**Os06g0114500 – Os06g0114500 protein, Oryza sativa**

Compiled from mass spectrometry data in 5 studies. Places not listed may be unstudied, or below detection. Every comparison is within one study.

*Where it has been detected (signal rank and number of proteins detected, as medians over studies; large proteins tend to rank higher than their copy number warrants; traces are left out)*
  seedling; rank 1500 of 4200 (1 study)
  seed; rank 2900 of 6000 (1 study)
  shoot; rank 2900 of 4300 (1 study)
  leaf; rank 5000 of 7800 (3 studies, 730 to 5200)

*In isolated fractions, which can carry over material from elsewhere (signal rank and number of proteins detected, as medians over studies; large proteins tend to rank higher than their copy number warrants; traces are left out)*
  shoot, extracellular vesicles; rank 810 of 3900 (1 study)
  shoot, extracellular vesicles (Oryza sativa with Rhizoctonia solani); rank 860 of 3300 (1 study)

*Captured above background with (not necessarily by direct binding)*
  pull-downs from native extracts of 2-week-old rice seedlings | pull-down from GPX1-overexpressing line vs wild type | 12x (n=3)

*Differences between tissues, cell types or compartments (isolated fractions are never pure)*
  Oryza sativa | seed vs leaf | 2.1x higher (n=3)